Title: I79_024129 (Rho GTPase-activating protein 18) in Cricetulus griseus

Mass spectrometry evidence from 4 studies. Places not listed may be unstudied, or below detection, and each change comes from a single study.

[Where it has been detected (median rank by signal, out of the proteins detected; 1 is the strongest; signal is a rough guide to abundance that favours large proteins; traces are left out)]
• CHO-K1 cells; no. 2000 of 4400 (3 studies, 740 to 2500)
• CHO-K1GS cells; no. 3200 of 4700 (1 study)

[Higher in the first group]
• CHO-K1 cells from 2 L bioreactor fed-batch cultivations; day 7 vs day 3 of fed-batch cultivation: 2× (n=3)